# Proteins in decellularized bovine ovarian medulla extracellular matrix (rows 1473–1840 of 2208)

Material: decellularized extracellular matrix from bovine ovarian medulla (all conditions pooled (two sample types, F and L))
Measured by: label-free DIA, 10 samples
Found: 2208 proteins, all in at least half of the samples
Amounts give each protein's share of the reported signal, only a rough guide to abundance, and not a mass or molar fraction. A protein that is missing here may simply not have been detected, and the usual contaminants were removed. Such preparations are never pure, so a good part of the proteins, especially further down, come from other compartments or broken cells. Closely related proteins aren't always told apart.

1473. TTLL12, Tubulin tyrosine ligase like 12 [Q08E58]	21 ppm
1474. KANK1, KN motif and ankyrin repeat domains 1 [A0A3Q1LV62]	21 ppm
1475. F13B, Coagulation factor XIII B chain [Q2TBQ1]	21 ppm
1476. MTURN, Maturin [A7MBJ1]	21 ppm
1477. CDC42EP4, CDC42 effector protein (Rho GTPase binding) 4 [Q1RMQ9]	21 ppm
1478. CBX3, CBX3 protein [A6H7C4]	21 ppm
1479. CTNNB1, Catenin beta-1 [Q0VCX4]	21 ppm
1480. MYO1D, Unconventional myosin-Id [Q17R14]	21 ppm
1481. PTK7, Protein tyrosine kinase 7 (inactive) [F1MWK8]	21 ppm
1482. PTGR2, Prostaglandin reductase 2 [Q32L99]	21 ppm
1483. LDHA, L-lactate dehydrogenase A chain [P19858]	21 ppm
1484. TFAM, Transcription factor A, mitochondrial [Q0II87]	21 ppm
1485. ALDH18A1, Delta-1-pyrroline-5-carboxylate synthase [Q2KJH7]	21 ppm
1486. SBDS, Ribosome maturation protein SBDS [Q3SWZ6]	21 ppm
1487. ASPH, Aspartyl/asparaginyl beta-hydroxylase [Q28056]	21 ppm
1488. GNA11, Guanine nucleotide-binding protein subunit alpha-11 [P38409]	21 ppm
1489. SKIC8, Superkiller complex protein 8 [Q32LN7]	21 ppm
1490. NRAS, NRAS protein [A5D7R9]	21 ppm
1491. CHID1, Chitinase domain-containing protein 1 [Q5EAB4]	21 ppm
1492. CPOX, Coproporphyrinogen oxidase [E1BKY9]	21 ppm
1493. GOPC, Golgi associated PDZ and coiled-coil motif containing [A0A3Q1MCF2]	21 ppm
1494. DDX23, RNA helicase [A6QLB2]	21 ppm
1495. ARFGAP3, ADP-ribosylation factor GTPase-activating protein 3 [Q17R07]	21 ppm
1496. PRDX3, Thioredoxin-dependent peroxide reductase, mitochondrial [P35705]	21 ppm
1497. EDF1, Endothelial differentiation-related factor 1 [Q3T0V7]	21 ppm
1498. DLD, Dihydrolipoyl dehydrogenase, mitochondrial [F1N206]	20 ppm
1499. ABLIM1, ABLIM1 protein [A6QR39]	20 ppm
1500. DYNC1LI1, Dynein light intermediate chain [Q2KII9]	20 ppm
1501. EGFLAM, Pikachurin [A3KN33]	20 ppm
1502. PRPF31, Pre-mRNA-processing factor 31 [E1BM48]	20 ppm
1503. PALM2, Paralemmin 2 [F1N1T3]	20 ppm
1504. HGFAC, HGF activator [E1BCW0]	20 ppm
1505. MCCC2, 3-methylcrotonyl-CoA carboxylase 2 [E1BPP6]	20 ppm
1506. KNG2, Kininogen-2 [P01045]	20 ppm
1507. SPR, Sepiapterin reductase [Q17QK8]	20 ppm
1508. PRPF40A, Pre-mRNA processing factor 40 homolog A [A0A3Q1MF35]	20 ppm
1509. NDUFA8, NADH dehydrogenase [ubiquinone] 1 alpha subcomplex subunit 8 [P42029]	20 ppm
1510. CORO1A, Coronin-1A [Q92176]	20 ppm
1511. IGFBP6, Insulin-like growth factor-binding protein 6 [Q05718]	20 ppm
1512. TNS2, Tensin 2 [A0A3Q1MYX6]	20 ppm
1513. MCM7, DNA replication licensing factor MCM7 [Q3ZBH9]	20 ppm
1514. SAA4, Serum amyloid A-4 protein [Q32L76]	20 ppm
1515. GALT, UDP-glucose--hexose-1-phosphate uridylyltransferase [A0A3Q1M1I6]	20 ppm
1516. GMDS, GDP-D-mannose dehydratase [Q3ZBY8]	20 ppm
1517. RPL36, Large ribosomal subunit protein eL36 [Q3T171]	20 ppm
1518. SMOC2, SPARC related modular calcium binding 2 [A0A3Q1MID9]	20 ppm
1519. OBSL1, Obscurin like cytoskeletal adaptor 1 [A0A3Q1M6J4]	20 ppm
1520. C1QB, Complement C1q subcomponent subunit B [Q2KIV9]	20 ppm
1521. VAPB, Vesicle-associated membrane protein-associated protein B [A2VDZ9]	20 ppm
1522. PTPN11, Tyrosine-protein phosphatase non-receptor type [F1N339]	20 ppm
1523. FNTB, Protein farnesyltransferase subunit beta [P49355]	20 ppm
1524. EIPR1, EARP and GARP complex-interacting protein 1 [G3N094]	20 ppm
1525. EIF3D, Eukaryotic translation initiation factor 3 subunit D [Q3T122]	20 ppm
1526. CPNE3, CPNE3 protein [A5PJY9]	19 ppm
1527. M-RIP, Myosin phosphatase Rho interacting protein [A0A3Q1LUN1]	19 ppm
1528. PDCD5, Programmed cell death protein 5 [Q2HJH9]	19 ppm
1529. NOP10, Nucleolar protein 10 [Q3ZBF2]	19 ppm
1530. GSTM1, Glutathione S-transferase Mu 1 [Q9N0V4]	19 ppm
1531. CD109, CD109 molecule [F1MPE1]	19 ppm
1532. MAT2A, S-adenosylmethionine synthase [A7E3T7]	19 ppm
1533. PSME3, Proteasome activator subunit 3 [E1BM26]	19 ppm
1534. CPSF2, Cleavage and polyadenylation specificity factor subunit 2 [Q10568]	19 ppm
1535. ADGRE5, Adhesion G protein-coupled receptor E5 [Q8SQA4]	19 ppm
1536. MSH2, DNA mismatch repair protein Msh2 [Q3MHE4]	19 ppm
1537. MAD1L1, MAD1L1 protein [A7MB59]	19 ppm
1538. PEX5, Peroxisomal targeting signal 1 receptor [Q1RMV0]	19 ppm
1539. MDH1, Malate dehydrogenase, cytoplasmic [Q3T145]	19 ppm
1540. NHERF1, Na(+)/H(+) exchange regulatory cofactor NHE-RF1 [Q3SZK8]	19 ppm
1541. RPS11, Small ribosomal subunit protein uS17 [Q3T0V4]	19 ppm
1542. EIF3C, Eukaryotic translation initiation factor 3 subunit C [Q3SYW6]	19 ppm
1543. TCOF1, Treacle ribosome biosis factor 1 [A0A3Q1LFY9]	19 ppm
1544. SMU1, WD40 repeat-containing protein SMU1 [Q2TBS9]	19 ppm
1545. POLR2A, DNA-directed RNA polymerase II subunit RPB1 [G3MZY8]	19 ppm
1546. MAP-2, Microtubule-associated protein [A0A3Q1MQE4]	19 ppm
1547. ARL2, ADP-ribosylation factor-like protein 2 [Q2TA37]	19 ppm
1548. CSDE1, Cold shock domain containing E1 [A0A3Q1ML77]	19 ppm
1549. CROCC, Ciliary rootlet coiled-coil, rootletin [E1BBS9]	19 ppm
1550. UAP1L1, UDP-N-acetylglucosamine pyrophosphorylase 1 like 1 [G3N337]	19 ppm
1551. CNP, 2',3'-cyclic-nucleotide 3'-phosphodiesterase [P06623]	19 ppm
1552. PYCR2, Pyrroline-5-carboxylate reductase 2 [Q17QJ7]	19 ppm
1553. TXLNA, Taxilin alpha [E1BGS4]	19 ppm
1554. SHFL, Shiftless antiviral inhibitor of ribosomal frameshifting protein homolog [Q32L09]	19 ppm
1555. TCEA1, Transcription elongation factor A protein 1 [Q29RL9]	19 ppm
1556. NEK9, NIMA related kinase 9 [F1MM88]	19 ppm
1557. ZNF326, DBIRD complex subunit ZNF326 [F1MJM0]	19 ppm
1558. ECI2, Enoyl-CoA delta isomerase 2 [F1MWY9]	19 ppm
1559. PUF60, Poly(U)-binding-splicing factor PUF60 [Q2HJG2]	19 ppm
1560. RAB1A, RAB1A, member RAS onco family [A0A3Q1LYE7]	19 ppm
1561. HSD17B1, Estradiol 17-beta-dehydrogenase [Q1JQD0]	18 ppm
1562. GIT1, GIT ArfGAP 1 [A0A3Q1M7Q3]	18 ppm
1563. ITGAV, Integrin alpha-V [P80746]	18 ppm
1564. CRYZL1, Quinone oxidoreductase-like protein 1 [Q59A28]	18 ppm
1565. PALS2, Membrane palmitoylated protein 6 [A0A3Q1MDB5]	18 ppm
1566. ACOT9, Acyl-coenzyme A thioesterase 9, mitochondrial [Q3SWX2]	18 ppm
1567. PDIA5, Protein disulfide-isomerase A5 [Q2KIL5]	18 ppm
1568. RBCK1, RanBP-type and C3HC4-type zinc finger-containing protein 1 [Q1JPC8]	18 ppm
1569. ATP1B1, Sodium/potassium-transporting ATPase subunit beta [A0A3Q1MAQ1]	18 ppm
1570. CATHL4, Cathelicidin-4 [P33046]	18 ppm
1571. ABHD10, Palmitoyl-protein thioesterase ABHD10, mitochondrial [Q5E9H9]	18 ppm
1572. MACF1, Microtubule actin crosslinking factor 1 [F1N6H4]	18 ppm
1573. C1S, Complement C1s subcomponent [Q0VCX1]	18 ppm
1574. ATP5PF, ATP synthase peripheral stalk subunit F6, mitochondrial [P02721]	18 ppm
1575. A0A3Q1LWR2, Dystrophin	18 ppm
1576. PGRMC2, PGRMC2 protein [A5PJQ6]	18 ppm
1577. EXOSC8, Exosome complex component RRP43 [Q2KHU3]	18 ppm
1578. CASK, Calcium/calmodulin dependent serine protein kinase [A0A3Q1N8J3]	18 ppm
1579. USP7, Ubiquitin carboxyl-terminal hydrolase 7 [F1N556]	18 ppm
1580. C1QC, Adiponectin B [A0A3B0IZF8]	18 ppm
1581. ADIH, Adiponectin H [A0A3B0IP64]	18 ppm
1582. SLC25A6, ADP/ATP translocase 3 [P32007]	18 ppm
1583. YARS1, Tyrosine--tRNA ligase, cytoplasmic [Q29465]	18 ppm
1584. PCBD1, Pterin-4-alpha-carbinolamine dehydratase [Q3ZBD3]	18 ppm
1585. STIP1, Stress-induced-phosphoprotein 1 [Q3ZBZ8]	18 ppm
1586. KIF13B, Kinesin family member 13B [A0A3Q1NE99]	18 ppm
1587. SNAP29, Synaptosomal-associated protein 29 [Q0II86]	18 ppm
1588. IPO5, Importin 5 [A0A3Q1LV36]	18 ppm
1589. DNAAF10, Dynein axonemal assembly factor 10 [Q29RZ9]	18 ppm
1590. FASN, Fatty acid synthase [Q71SP7]	18 ppm
1591. UFL1, E3 UFM1-protein ligase 1 [A1A4I9]	18 ppm
1592. MYOF, Myoferlin [F1N3I4]	18 ppm
1593. AOX1, Aldehyde oxidase 1 [P48034]	17 ppm
1594. DDX6, RNA helicase [A0A3Q1LHB1]	17 ppm
1595. MAOA, Amine oxidase [flavin-containing] A [P21398]	17 ppm
1596. SESTD1, SEC14 and spectrin domain containing 1 [F1N429]	17 ppm
1597. ALDH16A1, Aldehyde dehydrogenase family 16 member A1 [A6QR56]	17 ppm
1598. NUP98, Nuclear pore complex protein Nup98-Nup96 [E1BCV4]	17 ppm
1599. LRRC47, LRRC47 protein [A6QR01]	17 ppm
1600. EML2, EMAP like 2 [A0A3Q1LJU5]	17 ppm
1601. PRKCA, Protein kinase C alpha type [P04409]	17 ppm
1602. NUP155, Nucleoporin 155 [A0A3Q1M9F3]	17 ppm
1603. EXOSC6, EXOSC6 protein [A8E4R4]	17 ppm
1604. ENDOG, Endonuclease G, mitochondrial [P38447]	17 ppm
1605. LOC515570, SpaA domain-containing protein [F1MF76]	17 ppm
1606. SAFB2, Scaffold attachment factor B2 [E1BDE7]	17 ppm
1607. SUOX, Sulfite oxidase [Q3MHX0]	17 ppm
1608. SMAD2, Mothers against decapentaplegic homolog 2 [Q1W668]	17 ppm
1609. UBTF, Upstream binding transcription factor [F1MCZ7]	17 ppm
1610. PHF2, PHD finger protein 2 [F1MH71]	17 ppm
1611. CDH11, Cadherin 11 [A2VDQ6]	17 ppm
1612. FAM169A, Family with sequence similarity 169 member A [F1N5F9]	17 ppm
1613. NEK7, NIMA related kinase 7 [A0A3Q1M4K7]	17 ppm
1614. HARS1, Histidine--tRNA ligase, cytoplasmic [Q2KI84]	17 ppm
1615. PARK7, Parkinson disease protein 7 homolog [Q5E946]	17 ppm
1616. DGKA, Diacylglycerol kinase alpha [A0JN54]	17 ppm
1617. PEPD, Peptidase D [F6Q234]	17 ppm
1618. PDAP1, PDGFA associated protein 1 [F1MNS8]	17 ppm
1619. ITIH3, Inter-alpha-trypsin inhibitor heavy chain H3 [P56652]	17 ppm
1620. PON1, Paraoxonase [A9UIB1]	17 ppm
1621. COMMD8, COMM domain containing 8 [F1N7D3]	17 ppm
1622. PTER, N-acetyltaurine hydrolase [A6QLJ8]	17 ppm
1623. MAGOHB/MAGOH, Protein mago nashi homolog 2 [Q0VC92]	16 ppm
1624. COPS2, COP9 signalosome complex subunit 2 [G3X736]	16 ppm
1625. NANS, N-acetylneuraminate synthase [Q1RMX7]	16 ppm
1626. FST, Follistatin [P50291]	16 ppm
1627. UFC1, Ubiquitin-fold modifier-conjugating enzyme 1 [Q5E953]	16 ppm
1628. RPL34, 60S ribosomal protein L34 [F1ML72]	16 ppm
1629. NSUN2, NOL1/NOP2/Sun domain family member 2 [F1MK61]	16 ppm
1630. KPNA6, Importin subunit alpha-7 [Q0V7M0]	16 ppm
1631. TBL1X, Transducin beta like 1 X-linked [B7TCI5]	16 ppm
1632. ARGLU1, Arginine and glutamate-rich protein 1 [Q2TA42]	16 ppm
1633. OPA1, Dynamin-like 120 kDa protein, mitochondrial [A0A3Q1LJL3]	16 ppm
1634. RPL27, Large ribosomal subunit protein eL27 [P61356]	16 ppm
1635. MMP23, Matrix metalloproteinase-23 [Q2TBM7]	16 ppm
1636. PYGL, Glycogen phosphorylase, liver form [Q0VCM4]	16 ppm
1637. TRMT61A, tRNA (adenine(58)-N(1))-methyltransferase catalytic subunit TRMT61A [A6H791]	16 ppm
1638. ALDH7A1, Alpha-aminoadipic semialdehyde dehydrogenase [Q2KJC9]	16 ppm
1639. AP3M1, AP-3 complex subunit mu-1 [Q24K11]	16 ppm
1640. SYNE3, Spectrin repeat containing nuclear envelope family member 3 [A0A3Q1MN88]	16 ppm
1641. RARS1, Arginine--tRNA ligase, cytoplasmic [A7YW98]	16 ppm
1642. ELP6, Elongator complex protein 6 [E1BNP5]	16 ppm
1643. NPLOC4, NPL4 homolog, ubiquitin recognition factor [F1N7U2]	16 ppm
1644. SNAPIN, SNARE-associated protein Snapin [A4FUG0]	16 ppm
1645. CHP1, Calcineurin B homologous protein 1 [Q3SYS6]	16 ppm
1646. MAPK14, Mitogen-activated protein kinase [A0A3Q1LTT9]	16 ppm
1647. AK4, Adenylate kinase 4, mitochondrial [Q0VCP1]	16 ppm
1648. SART3, SART3 protein [A7MB01]	16 ppm
1649. EEA1, Early endosome antigen 1 [A0A3Q1LL65]	16 ppm
1650. IRAG1, Inositol 1,4,5-triphosphate receptor associated 1 [Q9N1F0]	16 ppm
1651. VPS29, Vacuolar protein sorting-associated protein 29 [Q3T0M0]	16 ppm
1652. NDUFA4, Cytochrome c oxidase subunit NDUFA4 [Q01321]	16 ppm
1653. FMR1, Synaptic functional regulator FMR1 [F1MXQ7]	16 ppm
1654. HABP2, Factor VII-activating protease [Q5E9Z2]	16 ppm
1655. SSB, Lupus La protein homolog [P10881]	16 ppm
1656. MYL4, Myosin light chain 4 [Q1RMM7]	15 ppm
1657. MYO6, Unconventional myosin-VI [E1BPK6]	15 ppm
1658. BLOC1S2, Biosis of lysosomal organelles complex 1 subunit 2 [F1N5K4]	15 ppm
1659. PDP1, [Pyruvate dehydrogenase [acetyl-transferring]]-phosphatase 1, mitochondrial [P35816]	15 ppm
1660. GTF2I, General transcription factor II-I [A7MB80]	15 ppm
1661. NENF, Neudesin [Q1JQA5]	15 ppm
1662. PTGR1, Prostaglandin reductase 1 [Q3SZJ4]	15 ppm
1663. BLVRB, Flavin reductase (NADPH) [P52556]	15 ppm
1664. CAP2, Adenylyl cyclase-associated protein [A0A3Q1MG38]	15 ppm
1665. G3N0N8, Uncharacterized protein	15 ppm
1666. UPRT, Uracil phosphoribosyltransferase homolog [Q32LA4]	15 ppm
1667. ATP5MF, ATP synthase F(0) complex subunit f, mitochondrial [Q28851]	15 ppm
1668. SMOC1, SPARC related modular calcium binding 1 [A0JNE0]	15 ppm
1669. NADK2, NAD kinase 2, mitochondrial [A0A3Q1LR42]	15 ppm
1670. PELO, Protein pelota homolog [Q58DV0]	15 ppm
1671. IRF2BP2, Interferon regulatory factor 2 binding protein 2 [G3MXD0]	15 ppm
1672. RABL2B, RAB, member of RAS onco family like 2B [Q3SZT5]	15 ppm
1673. BSG, Basigin [F6RFP6]	15 ppm
1674. MKRN2, Probable E3 ubiquitin-protein ligase makorin-2 [Q2YDI8]	15 ppm
1675. OAT, Ornithine aminotransferase, mitochondrial [Q3ZCF5]	15 ppm
1676. GLYR1, Cytokine-like nuclear factor N-PAC [A4FUF0]	15 ppm
1677. LPL, Lipoprotein lipase [P11151]	15 ppm
1678. FNBP1L, Formin-binding protein 1-like [A0A3Q1M7B9]	15 ppm
1679. RAB31, RAB31, member RAS onco family [Q08DC2]	15 ppm
1680. TJP1, Tight junction protein 1 [F1N2D3]	15 ppm
1681. MPO, MPO protein [A6QPT4]	15 ppm
1682. H1-12, H1.12 linker histone, cluster member [A5PK20]	15 ppm
1683. SNRPC, U1 small nuclear ribonucleoprotein C [Q32PA0]	15 ppm
1684. RAP2A, Ras-related protein Rap-2 [E1BNQ3]	15 ppm
1685. COLEC12, Collectin-12 [A6QP79]	15 ppm
1686. NDUFS6, NADH dehydrogenase [ubiquinone] iron-sulfur protein 6, mitochondrial [P23934]	15 ppm
1687. KTN1, Kinectin 1 [A0A3Q1LVS2]	14 ppm
1688. SLC9A3R2, Na(+)/H(+) exchange regulatory cofactor NHE-RF [G3N1L5]	14 ppm
1689. AMPH, Amphiphysin [A0A3Q1ML18]	14 ppm
1690. NMI, N-myc-interactor [Q3ZCL3]	14 ppm
1691. CDC42BPB, Non-specific serine/threonine protein kinase [A0A3Q1MLZ6]	14 ppm
1692. CBR1, Carbonyl reductase [NADPH] 1 [Q3SZD7]	14 ppm
1693. SMUG1, Single-strand selective monofunctional uracil DNA glycosylase [Q59I47]	14 ppm
1694. GUSB, Beta-glucuronidase [A0A3Q1LMC1]	14 ppm
1695. GLRX3, Glutaredoxin-3 [Q58DA7]	14 ppm
1696. NEFH, Neurofilament heavy [F1MSQ6]	14 ppm
1697. CCDC25, Coiled-coil domain-containing protein 25 [Q3SZX8]	14 ppm
1698. TP53BP1, Tumor protein p53 binding protein 1 [E1BDS6]	14 ppm
1699. FILIP1L, Filamin A interacting protein 1 like [F1MJB0]	14 ppm
1700. FRG1, FSHD region 1 [Q1RMQ1]	14 ppm
1701. PPT1, Palmitoyl-protein thioesterase 1 [P45478]	14 ppm
1702. HIBADH, 3-hydroxyisobutyrate dehydrogenase, mitochondrial [Q2HJD7]	14 ppm
1703. G3MXB5, Ig-like domain-containing protein	14 ppm
1704. IRGQ, Immunity related GTPase Q [A0A3Q1MAH9]	14 ppm
1705. CTNNBL1, Beta-catenin-like protein 1 [O62703]	14 ppm
1706. MCCC1, Methylcrotonoyl-CoA carboxylase 1 [A0A3Q1LRD6]	14 ppm
1707. PAPSS1, 3'-phosphoadenosine 5'-phosphosulfate synthase 1 [Q3T0J0]	14 ppm
1708. CELF1, CUGBP Elav-like family member 1 [A0A3Q1MNY3]	14 ppm
1709. FN3KRP, Protein-ribulosamine 3-kinase [Q0P592]	14 ppm
1710. TMED9, Transmembrane emp24 domain-containing protein 9 [Q3T133]	14 ppm
1711. PDGFRB, Platelet-derived growth factor receptor beta [A0A3Q1N3Z8]	14 ppm
1712. CTSW, Cathepsin W [F1MHV4]	14 ppm
1713. AP2A2, AP-2 complex subunit alpha-2 [Q0VCK5]	14 ppm
1714. TFPI2, Tissue factor pathway inhibitor 2 [Q7YRQ8]	14 ppm
1715. LEMD2, LEM domain nuclear envelope protein 2 [E1B828]	14 ppm
1716. CD248, CD248 molecule [E1BC38]	14 ppm
1717. IKBIP, Inhibitor of nuclear factor kappa-B kinase-interacting protein [A2VE53]	14 ppm
1718. RBPMS, RNA binding protein, mRNA processing factor [A0A3Q1ME01]	14 ppm
1719. A0A3Q1LPH5, Gp_dh_N domain-containing protein	14 ppm
1720. ABHD11, sn-1-specific diacylglycerol lipase ABHD11 [Q3SZ73]	14 ppm
1721. SCP2, Sterol carrier protein 2 [P07857]	14 ppm
1722. ADSL, Adenylosuccinate lyase [A3KN12]	14 ppm
1723. DDX5, DEAD box protein 5 [A0A3Q1M155]	14 ppm
1724. GAS1, Growth arrest specific 1 [G3MXM5]	14 ppm
1725. NACA, Nascent polypeptide-associated complex subunit alpha [Q5E9A1]	14 ppm
1726. TCAF2, TRPM8 channel-associated factor 2 [A6QLU7]	14 ppm
1727. TRIP6, Thyroid receptor-interacting protein 6 [Q3SX26]	14 ppm
1728. TOP1, DNA topoisomerase I [F1MN93]	14 ppm
1729. IGSF10, Immunoglobulin superfamily member 10 [E1BAU3]	14 ppm
1730. ENDOD1, ENDOD1 protein [A7YY77]	14 ppm
1731. BCKDHB, 2-oxoisovalerate dehydrogenase subunit beta, mitochondrial [P21839]	14 ppm
1732. DNM1L, Dynamin-1-like protein [Q2KIA5]	14 ppm
1733. CCDC124, Coiled-coil domain-containing protein 124 [Q2TBV6]	14 ppm
1734. PLCG1, 1-phosphatidylinositol 4,5-bisphosphate phosphodiesterase gamma-1 [P08487]	13 ppm
1735. KANK3, KN motif and ankyrin repeat domains 3 [E1BNU3]	13 ppm
1736. PPM1B, Protein phosphatase 1B [O62830]	13 ppm
1737. CPT2, Carnitine O-palmitoyltransferase 2, mitochondrial [Q2KJB7]	13 ppm
1738. ACAD8, Isobutyryl-CoA dehydrogenase, mitochondrial [Q0NXR6]	13 ppm
1739. NCBP2, Nuclear cap-binding protein subunit 2 [Q3ZBJ1]	13 ppm
1740. UBE2G2, Ubiquitin-conjugating enzyme E2 G2 [Q17QG5]	13 ppm
1741. HDAC2, Histone deacetylase 2 [F1MFZ7]	13 ppm
1742. SELENOF, Selenoprotein F [A8YXY3]	13 ppm
1743. HTRA3, HtrA serine peptidase 3 [G3MYZ2]	13 ppm
1744. PRMT5, Protein arginine N-methyltransferase 5 [A7YW45]	13 ppm
1745. PHYH, Phytanoyl-CoA dioxygenase, peroxisomal [O18778]	13 ppm
1746. COMMD6, COMM domain-containing protein 6 [Q2KIY0]	13 ppm
1747. CASP6, Caspase-6 [Q3T0P5]	13 ppm
1748. RBM4B, RNA binding motif protein 4B [Q2KIV3]	13 ppm
1749. SDCBP, Syntenin [A5D9B6]	13 ppm
1750. A0A6B9SBJ3, Ig heavy chain variable region	13 ppm
1751. RRM1, Ribonucleoside-diphosphate reductase [F1MSF1]	13 ppm
1752. SYNE2, Spectrin repeat containing nuclear envelope protein 2 [F1MF78]	13 ppm
1753. DLAT, Dihydrolipoyllysine-residue acetyltransferase component of pyruvate dehydrogenase complex [P11180]	13 ppm
1754. LMAN1, LMAN1 protein [A5PJY0]	13 ppm
1755. RAD23A, UV excision repair protein RAD23 homolog A [A3KMV2]	13 ppm
1756. APRT, Adenine phosphoribosyltransferase [Q56JW4]	13 ppm
1757. RPS4, Small ribosomal subunit protein eS4 [P79103]	13 ppm
1758. PPIL3, Peptidyl-prolyl cis-trans isomerase [E1B9G4]	13 ppm
1759. MX1, Interferon-induced GTP-binding protein Mx1 [P79135]	13 ppm
1760. FETUB, Fetuin-B [Q58D62]	13 ppm
1761. SF3A2, Splicing factor 3A subunit 2 [A5PJN8]	13 ppm
1762. USF2, Upstream transcription factor 2, c-fos interacting [A0A3Q1LR26]	13 ppm
1763. SMARCE1, SMARCE1 protein [A5PKF6]	13 ppm
1764. LIN7C, Protein lin-7 homolog C [Q0P5F3]	13 ppm
1765. CRK, CRK proto-onco, adaptor protein [E1BQ32]	13 ppm
1766. SCRN1, Secernin-1 [P83939]	13 ppm
1767. MED11, Mediator of RNA polymerase II transcription subunit 11 [Q32L03]	12 ppm
1768. STX7, Syntaxin-7 [Q3ZBT5]	12 ppm
1769. IL17D, Interleukin 17D [E1BD45]	12 ppm
1770. TWF1, Twinfilin-1 [Q56JV6]	12 ppm
1771. NOP58, NOP58 ribonucleoprotein [A0A3Q1MYD5]	12 ppm
1772. SLC25A4, ADP/ATP translocase 1 [P02722]	12 ppm
1773. ABCF1, ATP binding cassette subfamily F member 1 [A0A3Q1NB13]	12 ppm
1774. MT-CO2, Cytochrome c oxidase subunit 2 [P68530]	12 ppm
1775. NFYC, Nuclear transcription factor Y subunit gamma [Q5E9X1]	12 ppm
1776. ATXN10, Ataxin-10 [Q2TBW0]	12 ppm
1777. PSMD11, 26S proteasome non-ATPase regulatory subunit 11 [Q2KI42]	12 ppm
1778. AKAP8L, A-kinase anchoring protein 8 like [A0A3Q1LXQ9]	12 ppm
1779. ROCK2, Rho-associated protein kinase 2 [Q28021]	12 ppm
1780. LRRC40, Leucine rich repeat containing 40 [A0A3Q1MRT9]	12 ppm
1781. MUSTN1, Musculoskeletal embryonic nuclear protein 1 [Q32KU9]	12 ppm
1782. POLR2G, DNA-directed RNA polymerase II subunit RPB7 [Q5E9B8]	12 ppm
1783. NQO1, NAD(P)H quinone dehydrogenase 1 [A0A3Q1MK02]	12 ppm
1784. CMAS, N-acylneuraminate cytidylyltransferase [Q3SZM5]	12 ppm
1785. MAP3K7, Mitogen-activated protein kinase kinase kinase 7 [A2VDU3]	12 ppm
1786. NUP43, NUP43 protein [A3KMW1]	12 ppm
1787. MBD1, Methyl-CpG binding domain protein 1 [A0A3Q1LIQ1]	12 ppm
1788. RAB10, RAB10 protein [A6QLS9]	12 ppm
1789. ITGA5, Integrin alpha-5 [Q27977]	12 ppm
1790. TWF2, Twinfilin actin binding protein 2 [A0A3Q1LTQ6]	12 ppm
1791. EXOC1, Exocyst complex component 1 [A0A3Q1MBN8]	12 ppm
1792. IFI16, Uncharacterized protein [A0A3Q1MUY5]	12 ppm
1793. RAVER1, Ribonucleoprotein, PTB binding 1 [A0A3Q1MBG4]	12 ppm
1794. ADAM10, Disintegrin and metalloproteinase domain-containing protein 10 [Q10741]	12 ppm
1795. C15H11orf96, Chromosome 15 C11orf96 homolog [A0A3Q1MNP0]	12 ppm
1796. ANK3, Ankyrin 3 [E1BNC9]	12 ppm
1797. TOP2B, DNA topoisomerase 2 [A0A3Q1M9M6]	12 ppm
1798. SNX4, Sorting nexin-4 [A1A4L0]	12 ppm
1799. PTMS, Parathymosin [P08814]	12 ppm
1800. PXN, Paxillin [A0A3Q1M1X1]	12 ppm
1801. ARSB, ARSB protein [A6QLZ3]	12 ppm
1802. TPD52, Tumor protein D52 [A5D9E1]	12 ppm
1803. P3H4, Prolyl 3-hydroxylase family member 4 (inactive) [F1MC10]	12 ppm
1804. TRAPPC3, Trafficking protein particle complex subunit [A0A3Q1MRB3]	12 ppm
1805. G3BP2, G3BP stress granule assembly factor 2 [A0A3Q1MHI5]	12 ppm
1806. HSD17B4, Hydroxysteroid 17-beta dehydrogenase 4 [A0A3Q1NK91]	12 ppm
1807. CSTF1, Cleavage stimulation factor 50 kDa subunit [A0JN63]	12 ppm
1808. RPS5, Small ribosomal subunit protein uS7 [Q5E988]	12 ppm
1809. DMD, Uncharacterized protein [A0A3Q1M1N1]	12 ppm
1810. NAMPT, Nicotinamide phosphoribosyltransferase [A0A3Q1M241]	12 ppm
1811. PSMD1, 26S proteasome non-ATPase regulatory subunit 1 [A7MBA2]	11 ppm
1812. CARHSP1, Calcium regulated heat stable protein 1 [Q2NKU4]	11 ppm
1813. NTN4, NTN4 protein [A7MB18]	11 ppm
1814. SARS2, Serine--tRNA ligase, mitochondrial [Q9N0F3]	11 ppm
1815. TACC1, Transforming acidic coiled-coil containing protein 1 [A0A3Q1LSQ0]	11 ppm
1816. GLUL, Glutamine synthetase [P15103]	11 ppm
1817. NAA10, N-alpha-acetyltransferase 10 [Q2KI14]	11 ppm
1818. KLC4, Kinesin light chain 4 [Q2HJJ0]	11 ppm
1819. CDK11B, Cyclin dependent kinase 11B [F1N5K1]	11 ppm
1820. STBD1, Starch binding domain 1 [E1BAJ4]	11 ppm
1821. A0A3Q1LRT4, Uncharacterized protein	11 ppm
1822. FDXR, NADPH:adrenodoxin oxidoreductase, mitochondrial [P08165]	11 ppm
1823. PLBD1, Phospholipase B-like 1 [Q9GL30]	11 ppm
1824. FOLH1, FOLH1 protein [A6QLT8]	11 ppm
1825. GYS1, Glycogen [starch] synthase, muscle [A7MB78]	11 ppm
1826. NDUFA5, NADH dehydrogenase [ubiquinone] 1 alpha subcomplex subunit 5 [P23935]	11 ppm
1827. SULF2, Sulfatase 2 [A0A3Q1MHQ3]	11 ppm
1828. PFKL, ATP-dependent 6-phosphofructokinase, liver type [A1A4J1]	11 ppm
1829. TCEB2, Elongin B [Q3SZ32]	11 ppm
1830. KCTD15, BTB/POZ domain-containing protein KCTD15 [Q0VD00]	11 ppm
1831. NFIB, Nuclear factor 1 B-type [Q0VCL6]	11 ppm
1832. ACAD10, Acyl-CoA dehydrogenase family, member 10 [E1BGS2]	11 ppm
1833. XRCC5, X-ray repair cross complementing 5 [A7MBA7]	11 ppm
1834. ARF1/ARF3, ADP-ribosylation factor 1 [P84080]	11 ppm
1835. GNS, N-acetylglucosamine-6-sulfatase [Q1LZH9]	11 ppm
1836. MCM5, DNA replication licensing factor MCM5 [Q0V8B7]	11 ppm
1837. SAE1, SUMO-activating enzyme subunit 1 [A2VE14]	11 ppm
1838. RPL10A, Large ribosomal subunit protein uL1 [Q5E9E6]	11 ppm
1839. ABI2, Abl interactor 2 [A0A3Q1M4C1]	11 ppm
1840. IGBP1, IGBP1 protein [A7YY24]	11 ppm